mreB – Cell shape-determining protein MreB, Helicobacter pylori [Q9ZJL9]

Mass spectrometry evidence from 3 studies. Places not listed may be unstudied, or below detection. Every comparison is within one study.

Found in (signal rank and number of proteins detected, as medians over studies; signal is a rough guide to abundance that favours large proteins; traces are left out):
* cultured cells: rank 250 of 1100 (3 studies, 220 to 260)

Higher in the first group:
* shaving supernatant of live Helicobacter pylori strain J99 cells; trypsin shaving vs no trypsin, 10 min, unfixed cells: 7.1x (n=4)
* shaving supernatant of live Helicobacter pylori strain J99 cells; trypsin shaving vs no trypsin, 20 min, unfixed cells: 10x (n=4)
* shaving supernatant of live Helicobacter pylori strain J99 cells; trypsin shaving vs no trypsin, 30 min, unfixed cells: 12x (n=4)
* shaving supernatant of live Helicobacter pylori strain J99 cells; trypsin shaving vs no trypsin, 10 min, PFA-fixed cells: 3x (n=4); this study has 2 more such comparisons